**Compounds identified in a European Ale brewing yeast (Saccharomyces cerevisiae)**

European Ale yeast is a commercial Saccharomyces cerevisiae strain used for ale brewing. The yeast preparation was extracted with ethanol, and the compounds were identified by matching fragment spectra from reversed-phase LC-MS/MS in positive ion mode against spectral libraries.

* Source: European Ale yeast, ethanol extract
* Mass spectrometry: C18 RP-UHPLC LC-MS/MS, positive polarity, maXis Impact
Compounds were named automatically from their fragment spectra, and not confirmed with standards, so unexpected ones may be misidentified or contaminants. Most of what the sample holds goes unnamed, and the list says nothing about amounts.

* 1-beta-D-Glucopyranosyl-tryptophan
* Arginine
* Glycerophosphocholine
* Histidine
* Kynurenic acid
* N6-Succinyladenosine
* Tetrahydroharman-3-carboxylic acid
* Tryptophan
* Tyrosine
* Tyrosyl-proline

Most identifications are amino acids or are derived from them, including tryptophan, its glucoside, kynurenic acid and tetrahydroharman-3-carboxylic acid, a beta-carboline that is typical of fermented products. N6-succinyladenosine is the dephosphorylated form of adenylosuccinate, an intermediate of purine synthesis. Liquid brewing yeast is usually packaged in wort, so some compounds may come from the carrier.